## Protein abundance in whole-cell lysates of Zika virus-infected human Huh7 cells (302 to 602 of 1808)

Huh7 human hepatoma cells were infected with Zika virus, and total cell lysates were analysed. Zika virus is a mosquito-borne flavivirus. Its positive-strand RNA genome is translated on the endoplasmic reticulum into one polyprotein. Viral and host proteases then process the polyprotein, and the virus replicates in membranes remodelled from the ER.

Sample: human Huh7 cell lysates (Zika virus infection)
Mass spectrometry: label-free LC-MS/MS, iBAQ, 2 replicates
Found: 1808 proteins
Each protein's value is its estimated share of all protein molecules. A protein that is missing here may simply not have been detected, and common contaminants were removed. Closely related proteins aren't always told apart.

rank	symbol	protein_name	abundance (%)	seen_in
302	TARDBP	TAR DNA-binding protein 43	0.056	2/2
303	CMPK1	UMP-CMP kinase	0.056	2/2
304	TXNDC5	Thioredoxin domain-containing protein 5	0.056	2/2
305	CYCS	Cytochrome c	0.056	2/2
306	PCBP2	Poly(rC)-binding protein 2	0.056	2/2
307	TXNDC17	Thioredoxin domain-containing protein 17	0.056	2/2
308	HNRNPH3	Heterogeneous nuclear ribonucleoprotein H3	0.056	2/2
309	GNAT1	Guanine nucleotide-binding protein G(t) subunit alpha-1	0.055	2/2
310	PPP1CA	Serine/threonine-protein phosphatase PP1-alpha catalytic subunit	0.055	2/2
311	RAB2A	Ras-related protein Rab-2A	0.055	2/2
312	ST13/ST13P4/ST13P5	Hsc70-interacting protein	0.055	2/2
313	CAP1	Adenylyl cyclase-associated protein 1	0.055	2/2
314	TBCA	Tubulin-specific chaperone A	0.055	2/2
315	FIS1	Mitochondrial fission 1 protein	0.055	2/2
316	CCT3	T-complex protein 1 subunit gamma	0.054	2/2
317	GSTO1	Glutathione S-transferase omega-1	0.054	2/2
318	ARRB1	Beta-arrestin-1	0.053	2/2
319	ALDOC	Fructose-bisphosphate aldolase C	0.053	2/2
320	XRCC6	X-ray repair cross-complementing protein 6	0.052	2/2
321	LRRC59	Leucine-rich repeat-containing protein 59	0.052	2/2
322	PSMB6	Proteasome subunit beta type-6	0.052	2/2
323	HDGF	Hepatoma-derived growth factor	0.052	2/2
324	RPS16	Small ribosomal subunit protein uS9	0.052	2/2
325	CNPY2	Protein canopy homolog 2	0.051	2/2
326	SNRPA1	U2 small nuclear ribonucleoprotein A'	0.051	2/2
327	MTX2	Metaxin-2	0.051	2/2
328	SNU13	NHP2-like protein 1	0.051	2/2
329	STMN1	Stathmin	0.051	2/2
330	PSMA2	Proteasome subunit alpha type-2	0.051	2/2
331	PPP2R1A	Serine/threonine-protein phosphatase 2A 65 kDa regulatory subunit A alpha isoform	0.05	2/2
332	H1-5	Histone H1.5	0.05	2/2
333	MATR3	Matrin-3	0.05	2/2
334	GDI2	Rab GDP dissociation inhibitor beta	0.05	2/2
335	IDH1	Isocitrate dehydrogenase [NADP] cytoplasmic	0.049	2/2
336	CORO1B	Coronin-1B	0.049	2/2
337	PCNA	Proliferating cell nuclear antigen	0.049	2/2
338	TMEM109	Voltage-gated monoatomic cation channel TMEM109	0.049	2/2
339	TRA2B	Transformer-2 protein homolog beta	0.049	2/2
340	CLTA	Clathrin light chain A	0.049	2/2
341	LAP3	Cytosol aminopeptidase	0.049	2/2
342	SNRPE	Small nuclear ribonucleoprotein E	0.049	2/2
343	SRP9	Signal recognition particle 9 kDa protein	0.048	2/2
344	CLTC	Clathrin heavy chain 1	0.048	2/2
345	TMPO	Lamina-associated polypeptide 2, isoforms beta/gamma	0.048	2/2
346	ACTR2	Actin-related protein 2	0.048	2/2
347	HNRNPDL	Heterogeneous nuclear ribonucleoprotein D-like	0.048	2/2
348	RBBP7	Histone-binding protein RBBP7	0.048	2/2
349	STIP1	Stress-induced-phosphoprotein 1	0.048	2/2
350	PSMA7/PSMA8	Proteasome subunit alpha type-7	0.048	2/2
351	PRDX2	Peroxiredoxin-2	0.047	2/2
352	ILF2	Interleukin enhancer-binding factor 2	0.047	2/2
353	SURF4	Surfeit locus protein 4	0.046	2/2
354	NES	Nestin	0.046	2/2
355	TMX2	Thioredoxin-related transmembrane protein 2	0.046	2/2
356	RTN3	Reticulon-3	0.045	2/2
357	GNB2	Guanine nucleotide-binding protein G(I)/G(S)/G(T) subunit beta-2	0.045	2/2
358	CALU	Calumenin	0.045	2/2
359	SRSF6	Serine/arginine-rich splicing factor 6	0.045	2/2
360	BTF3	Transcription factor BTF3	0.045	2/2
361	HYOU1	Hypoxia up-regulated protein 1	0.044	2/2
362	TALDO1	Transaldolase	0.044	2/2
363	HIGD1A/CLEC11A	HIG1 domain family member 1A, mitochondrial	0.044	2/2
364	EZR	Ezrin	0.044	2/2
365	SUMO1	Small ubiquitin-related modifier 1	0.044	2/2
366	DDX3X/DDX3Y	ATP-dependent RNA helicase DDX3X	0.044	2/2
367	DHX15	ATP-dependent RNA helicase DHX15	0.044	2/2
368	ATP2A2	Sarcoplasmic/endoplasmic reticulum calcium ATPase 2	0.044	2/2
369	SLC25A5	ADP/ATP translocase 2	0.044	2/2
370	IMPDH2	Inosine-5'-monophosphate dehydrogenase 2	0.043	2/2
371	PSMA1	Proteasome subunit alpha type-1	0.043	2/2
372	ANXA3	Annexin A3	0.043	2/2
373	TRIM28	Transcription intermediary factor 1-beta	0.043	2/2
374	MYDGF	Myeloid-derived growth factor	0.042	2/2
375	HNRNPF	Heterogeneous nuclear ribonucleoprotein F	0.042	2/2
376	PSMA6	Proteasome subunit alpha type-6	0.042	2/2
377	U2AF2	Splicing factor U2AF 65 kDa subunit	0.041	2/2
378	ALYREF	THO complex subunit 4	0.041	2/2
379	VAMP3/VAMP2	Vesicle-associated membrane protein 3	0.041	2/2
380	CALD1	Caldesmon	0.041	2/2
381	CACYBP	Calcyclin-binding protein	0.041	2/2
382	RRBP1	Ribosome-binding protein 1	0.041	2/2
383	CYB5R3/GSR	NADH-cytochrome b5 reductase 3	0.04	2/2
384	CTBS	Di-N-acetylchitobiase	0.04	2/2
385	MIX23	Protein MIX23	0.04	2/2
386	EIF3I	Eukaryotic translation initiation factor 3 subunit I	0.04	2/2
387	SLC3A2	Amino acid transporter heavy chain SLC3A2	0.04	2/2
388	KRT19	Keratin, type I cytoskeletal 19	0.039	2/2
389	NSFL1C	NSFL1 cofactor p47	0.039	2/2
390	CORO1C	Coronin-1C	0.039	2/2
391	NUDC	Nuclear migration protein nudC	0.039	2/2
392	THOC6	THO complex subunit 6	0.039	2/2
393	CDC42	Cell division control protein 42 homolog	0.039	2/2
394	TXNL1	Thioredoxin-like protein 1	0.039	2/2
395	ATP1B1	Sodium/potassium-transporting ATPase subunit beta-1	0.039	2/2
396	LMAN2	Vesicular integral-membrane protein VIP36	0.038	2/2
397	SFN	14-3-3 protein sigma	0.038	2/2
398	ACADVL/COMP	Very long-chain specific acyl-CoA dehydrogenase, mitochondrial	0.038	2/2
399	SNRPA	U1 small nuclear ribonucleoprotein A	0.038	2/2
400	DPYSL2	Dihydropyrimidinase-related protein 2	0.038	2/2
401	SNRNP70	U1 small nuclear ribonucleoprotein 70 kDa	0.037	2/2
402	NDRG1	Protein NDRG1	0.037	2/2
403	PRPF19	Pre-mRNA-processing factor 19	0.037	2/2
404	TOMM22	Mitochondrial import receptor subunit TOM22 homolog	0.037	2/2
405	BANF1	Barrier-to-autointegration factor	0.037	2/2
406	PSMB4	Proteasome subunit beta type-4	0.037	2/2
407	FLNB	Filamin-B	0.037	2/2
408	FAF2	FAS-associated factor 2	0.037	2/2
409	CRYAB	Alpha-crystallin B chain	0.037	2/2
410	HSPA6/HSPA7	Heat shock 70 kDa protein 6	0.037	2/2
411	PHB2	Prohibitin-2	0.037	2/2
412	AHNAK	Neuroblast differentiation-associated protein AHNAK	0.036	2/2
413	ZYX	Zyxin	0.036	2/2
414	CUTA	Protein CutA	0.036	2/2
415	RANBP3	Ran-binding protein 3	0.036	2/2
416	UBE2N	Ubiquitin-conjugating enzyme E2 N	0.036	2/2
417	DHX9	ATP-dependent RNA helicase A	0.036	2/2
418	NASP	Nuclear autoantigenic sperm protein	0.036	2/2
419	RAD23B	UV excision repair protein RAD23 homolog B	0.036	2/2
420	RBBP4	Histone-binding protein RBBP4	0.036	2/2
421	SNRPD2	Small nuclear ribonucleoprotein Sm D2	0.035	2/2
422	BLVRB/PRDX5	Flavin reductase (NADPH)	0.035	2/2
423	B4DLN1	Mitochondrial dicarboxylate carrier	0.035	2/2
424	PTBP1	Polypyrimidine tract-binding protein 1	0.035	2/2
425	EIF2S3/EIF2S3B	Eukaryotic translation initiation factor 2 subunit 3	0.035	2/2
426	UBA1	Ubiquitin-like modifier-activating enzyme 1	0.035	2/2
427	VAPA	Vesicle-associated membrane protein-associated protein A	0.035	2/2
428	HINT1	Adenosine 5'-monophosphoramidase HINT1	0.035	2/2
429	APOD/ALDH2	Apolipoprotein D	0.035	2/2
430	MT-CO2	Cytochrome c oxidase subunit 2	0.034	2/2
431	PPP2CB	Serine/threonine-protein phosphatase 2A catalytic subunit beta isoform	0.034	2/2
432	GFPT1	Glutamine--fructose-6-phosphate aminotransferase [isomerizing] 1	0.034	2/2
433	UBQLN1	Ubiquilin-1	0.034	2/2
434	RAB5C	Ras-related protein Rab-5C	0.034	2/2
435	SRM	Spermidine synthase	0.034	2/2
436	PSMB7	Proteasome subunit beta type-7	0.034	2/2
437	KARS1	Lysine--tRNA ligase	0.034	2/2
438	SEC22B	Vesicle-trafficking protein SEC22b	0.034	2/2
439	SUB1	Activated RNA polymerase II transcriptional coactivator p15	0.033	2/2
440	RCC1	Regulator of chromosome condensation	0.033	2/2
441	SRP14	Signal recognition particle 14 kDa protein	0.033	2/2
442	YWHAH	14-3-3 protein eta	0.033	2/2
443	HACD3	Very-long-chain (3R)-3-hydroxyacyl-CoA dehydratase 3	0.033	2/2
444	GGA1/STOML2	ADP-ribosylation factor-binding protein GGA1	0.033	2/2
445	SEC61A1	Protein transport protein Sec61 subunit alpha isoform 1	0.033	2/2
446	CYB5A	Cytochrome b5	0.033	2/2
447	UBE2L3	Ubiquitin-conjugating enzyme E2 L3	0.033	2/2
448	LIN28B	Protein lin-28 homolog B	0.033	2/2
449	GLO1	Lactoylglutathione lyase	0.032	2/2
450	TMOD3	Tropomodulin-3	0.032	2/2
451	FUBP1	Far upstream element-binding protein 1	0.032	2/2
452	PSMB3	Proteasome subunit beta type-3	0.032	2/2
453	AK2/GALC	Adenylate kinase 2, mitochondrial	0.032	2/2
454	TOMM40	Mitochondrial import receptor subunit TOM40 homolog	0.032	2/2
455	TMED9	Transmembrane emp24 domain-containing protein 9	0.032	2/2
456	LMNA	Prelamin-A/C	0.032	2/2
457	ASPH	Aspartyl/asparaginyl beta-hydroxylase	0.031	2/2
458	TUBB3	Tubulin beta-3 chain	0.031	2/2
459	UQCRB	Cytochrome b-c1 complex subunit 7	0.031	2/2
460	PDCD6IP	Programmed cell death 6-interacting protein	0.031	2/2
461	HSP90AB2P	Putative heat shock protein HSP 90-beta 2	0.031	2/2
462	HBQ1/ACAA1	Hemoglobin subunit theta-1	0.031	2/2
463	RHOA	Transforming protein RhoA	0.03	2/2
464	CNN2	Calponin-2	0.03	2/2
465	MTNR1A	Melatonin receptor type 1A	0.03	2/2
466	RPL36AL	Ribosomal protein eL42-like	0.03	2/2
467	DAZAP1	DAZ-associated protein 1	0.03	2/2
468	SNRPB/SNRPN	Small nuclear ribonucleoprotein-associated proteins B and B'	0.029	2/2
469	GRHPR	Glyoxylate reductase/hydroxypyruvate reductase	0.029	2/2
470	MTPN	Myotrophin	0.029	2/2
471	SF3B3	Splicing factor 3B subunit 3	0.029	2/2
472	RAC1/RAC3/RAC2	Ras-related C3 botulinum toxin substrate 1	0.028	2/2
473	CSTB	Cystatin-B	0.028	2/2
474	SCFD1	Sec1 family domain-containing protein 1	0.028	2/2
475	EIF3B	Eukaryotic translation initiation factor 3 subunit B	0.028	2/2
476	EWSR1	RNA-binding protein EWS	0.028	2/2
477	SEC61B	Protein transport protein Sec61 subunit beta	0.028	2/2
478	RAP1B/RAP1BL	Ras-related protein Rap-1b	0.028	2/2
479	PSMC6	26S proteasome regulatory subunit 10B	0.028	2/2
480	PGLS	6-phosphogluconolactonase	0.028	2/2
481	TPD52	Tumor protein D52	0.028	2/2
482	PSMB5	Proteasome subunit beta type-5	0.028	2/2
483	SND1	Staphylococcal nuclease domain-containing protein 1	0.028	2/2
484	SQSTM1	Sequestosome-1	0.028	2/2
485	SNRPG/SNRPGP15	Small nuclear ribonucleoprotein G	0.028	1/2
486	PTMS	Parathymosin	0.027	2/2
487	PSMB1	Proteasome subunit beta type-1	0.027	2/2
488	KHSRP	Far upstream element-binding protein 2	0.027	2/2
489	RUVBL1	RuvB-like 1	0.027	2/2
490	HNRNPA0	Heterogeneous nuclear ribonucleoprotein A0	0.027	2/2
491	RBM14	RNA-binding protein 14	0.027	2/2
492	PFN2	Profilin-2	0.027	2/2
493	SLIRP/CHST5	SRA stem-loop-interacting RNA-binding protein, mitochondrial	0.027	2/2
494	ANXA4	Annexin A4	0.027	2/2
495	CDC37	Hsp90 co-chaperone Cdc37	0.027	2/2
496	SNRPC	U1 small nuclear ribonucleoprotein C	0.027	2/2
497	ITGA6/SFPQ	Integrin alpha-6	0.027	2/2
498	ACSL3	Fatty acid CoA ligase Acsl3	0.027	2/2
499	AIMP2	Aminoacyl tRNA synthase complex-interacting multifunctional protein 2	0.027	2/2
500	GNG10/IDH3A	Guanine nucleotide-binding protein G(I)/G(S)/G(O) subunit gamma-10	0.027	2/2
501	ILF3	Interleukin enhancer-binding factor 3	0.027	2/2
502	FDFT1	Squalene synthase	0.027	2/2
503	CSRP1	Cysteine and glycine-rich protein 1	0.026	2/2
504	GPR32	Probable G-protein coupled receptor 32	0.026	2/2
505	FTL	Ferritin light chain	0.026	2/2
506	DAD1	Dolichyl-diphosphooligosaccharide--protein glycosyltransferase subunit DAD1	0.026	2/2
507	SEPTIN2	Septin-2	0.026	2/2
508	COPE	Coatomer subunit epsilon	0.026	2/2
509	RCN2	Reticulocalbin-2	0.026	2/2
510	PUF60	Poly(U)-binding-splicing factor PUF60	0.025	2/2
511	DYNC1I2	Cytoplasmic dynein 1 intermediate chain 2	0.025	2/2
512	TES	Testin	0.025	2/2
513	SSR1	Translocon-associated protein subunit alpha	0.025	2/2
514	PRMT1	Protein arginine N-methyltransferase 1	0.025	2/2
515	NHERF1	Na(+)/H(+) exchange regulatory cofactor NHE-RF1	0.025	2/2
516	RBM3	RNA-binding protein 3	0.025	2/2
517	USP14	Ubiquitin carboxyl-terminal hydrolase 14	0.025	2/2
518	CD3D	T-cell surface glycoprotein CD3 delta chain	0.025	2/2
519	BAG2	BAG family molecular chaperone regulator 2	0.025	2/2
520	ANP32B	Acidic leucine-rich nuclear phosphoprotein 32 family member B	0.025	2/2
521	COPZ1	Coatomer subunit zeta-1	0.024	2/2
522	VCL	Vinculin	0.024	2/2
523	LSM3	U6 snRNA-associated Sm-like protein LSm3	0.024	2/2
524	DNAJA1	DnaJ homolog subfamily A member 1	0.024	2/2
525	RBM8A	RNA-binding protein 8A	0.024	2/2
526	DIABLO/GDF3	Diablo IAP-binding mitochondrial protein	0.024	2/2
527	TFRC	Transferrin receptor protein 1	0.024	2/2
528	PSMB2	Proteasome subunit beta type-2	0.024	2/2
529	TFF3/KHDRBS1	Trefoil factor 3	0.024	2/2
530	SCP2	Sterol carrier protein 2	0.024	2/2
531	HSD17B11	Estradiol 17-beta-dehydrogenase 11	0.024	2/2
532	CNBP	CCHC-type zinc finger nucleic acid binding protein	0.023	2/2
533	PSAT1	Phosphoserine aminotransferase	0.023	2/2
534	GAMT	Guanidinoacetate N-methyltransferase	0.023	2/2
535	ESYT1	Extended synaptotagmin-1	0.023	2/2
536	PDLIM5	PDZ and LIM domain protein 5	0.023	2/2
537	PSMD2	26S proteasome non-ATPase regulatory subunit 2	0.023	2/2
538	RNH1	Ribonuclease inhibitor	0.023	2/2
539	NUDT21	Cleavage and polyadenylation specificity factor subunit 5	0.023	2/2
540	CTSC	Dipeptidyl peptidase 1	0.023	2/2
541	TMCO1	Calcium load-activated calcium channel	0.023	2/2
542	PGRMC1	Membrane-associated progesterone receptor component 1	0.023	2/2
543	BMP8B/SHMT2	Bone morphogenetic protein 8B	0.023	2/2
544	GNAI3	Guanine nucleotide-binding protein G(i) subunit alpha-3	0.023	2/2
545	G3BP1	Ras GTPase-activating protein-binding protein 1	0.022	2/2
546	CSE1L	Exportin-2	0.022	2/2
547	SARNP	SAP domain-containing ribonucleoprotein	0.022	2/2
548	EIF3D	Eukaryotic translation initiation factor 3 subunit D	0.022	2/2
549	SSB	Lupus La protein	0.022	2/2
550	TMED10	Transmembrane emp24 domain-containing protein 10	0.021	2/2
551	PSMA5	Proteasome subunit alpha type-5	0.021	2/2
552	PARP1	Poly [ADP-ribose] polymerase 1	0.021	2/2
553	KPNA2	Importin subunit alpha-1	0.021	2/2
554	CNN3	Calponin-3	0.021	2/2
555	PRKDC	DNA-dependent protein kinase catalytic subunit	0.021	2/2
556	SRSF9	Serine/arginine-rich splicing factor 9	0.021	2/2
557	RAD17/ATP5PD	Cell cycle checkpoint protein RAD17	0.021	2/2
558	SF1	Splicing factor 1	0.021	2/2
559	PSMC3	26S proteasome regulatory subunit 6A	0.021	2/2
560	P4HA1	Prolyl 4-hydroxylase subunit alpha-1	0.021	2/2
561	PHGDH	D-3-phosphoglycerate dehydrogenase	0.021	2/2
562	ME1	NADP-dependent malic enzyme	0.021	2/2
563	STRAP	Serine-threonine kinase receptor-associated protein	0.021	2/2
564	MTCH2	Mitochondrial carrier homolog 2	0.021	2/2
565	HPRT1/GOT2	Hypoxanthine-guanine phosphoribosyltransferase	0.021	2/2
566	PSMA3	Proteasome subunit alpha type-3	0.021	2/2
567	TLN1	Talin-1	0.021	2/2
568	SMS	Spermine synthase	0.021	2/2
569	GCLM	Glutamate--cysteine ligase regulatory subunit	0.02	2/2
570	ATP5MJ	ATP synthase F(0) complex subunit j, mitochondrial	0.02	2/2
571	SOD2/PRNP	Superoxide dismutase [Mn], mitochondrial	0.02	2/2
572	SEC23A	Protein transport protein Sec23A	0.02	2/2
573	VAT1	Synaptic vesicle membrane protein VAT-1 homolog	0.02	2/2
574	HSD17B4	Peroxisomal multifunctional enzyme type 2	0.02	2/2
575	CBX1	Chromobox protein homolog 1	0.02	2/2
576	PSMC2	26S proteasome regulatory subunit 7	0.02	2/2
577	FKBP11	Peptidyl-prolyl cis-trans isomerase FKBP11	0.02	2/2
578	PLIN3	Perilipin-3	0.02	2/2
579	CDV3	Protein CDV3 homolog	0.02	2/2
580	PPP1R14B	Protein phosphatase 1 regulatory subunit 14B	0.02	2/2
581	TNPO1	Transportin-1	0.02	2/2
582	PAFAH1B2	Platelet-activating factor acetylhydrolase IB subunit alpha2	0.02	2/2
583	SRPRB	Signal recognition particle receptor subunit beta	0.02	2/2
584	CTTN	Src substrate cortactin	0.02	2/2
585	CAPZA2	F-actin-capping protein subunit alpha-2	0.019	2/2
586	PSMD14	26S proteasome non-ATPase regulatory subunit 14	0.019	2/2
587	PON2	Serum paraoxonase/arylesterase 2	0.019	2/2
588	UBTF	Nucleolar transcription factor 1	0.019	2/2
589	SPATS2L	SPATS2-like protein	0.019	2/2
590	APMAP	Adipocyte plasma membrane-associated protein	0.019	2/2
591	RPA3	Replication protein A 14 kDa subunit	0.019	2/2
592	ATP5MK	ATP synthase F(0) complex subunit k, mitochondrial	0.019	2/2
593	DDX21	Nucleolar RNA helicase 2	0.019	2/2
594	ABCD3	ATP-binding cassette sub-family D member 3	0.019	2/2
595	STX7	Syntaxin-7	0.019	2/2
596	AIP	AH receptor-interacting protein	0.019	2/2
597	TPM2	Tropomyosin beta chain	0.019	2/2
598	IL2RG	Cytokine receptor common subunit gamma	0.019	2/2
599	EIF3H	Eukaryotic translation initiation factor 3 subunit H	0.019	2/2
600	RANGAP1	Ran GTPase-activating protein 1	0.019	2/2
601	CLNS1A	Methylosome subunit pICln	0.019	2/2
602	UGT8/TXNRD1	2-hydroxyacylsphingosine 1-beta-galactosyltransferase	0.019	2/2